## Arabidopsis thaliana At1g34750, Probable protein phosphatase 2C 10 [Q9S9Z7]

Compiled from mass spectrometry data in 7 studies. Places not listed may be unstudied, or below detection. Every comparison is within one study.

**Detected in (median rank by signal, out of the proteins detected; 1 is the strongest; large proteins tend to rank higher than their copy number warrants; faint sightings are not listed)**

root: #3000 of 7600 (3 studies, 1400 to 3600)
leaf epidermis (Arabidopsis thaliana with Fusarium graminearum): #2500 of 3600 (1 study)

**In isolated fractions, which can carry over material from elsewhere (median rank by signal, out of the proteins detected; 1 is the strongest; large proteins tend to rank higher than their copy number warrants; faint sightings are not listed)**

cultured cells, clathrin-coated vesicles: #1000 of 3400 (1 study)

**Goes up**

leaves of 28-day-old Arabidopsis thaliana plants | pNHP1 line vs wild type | quantified only in pNHP1 (n=3)
leaves of 28-day-old Arabidopsis thaliana plants | pNHP2 line vs wild type | quantified only in pNHP2 (n=3)

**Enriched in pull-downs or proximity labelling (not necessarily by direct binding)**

streptavidin pull-downs from roots of Arabidopsis thaliana seedlings fed biotin | CASP1-TurboID vs cytosolic TurboID | 18× (n=3)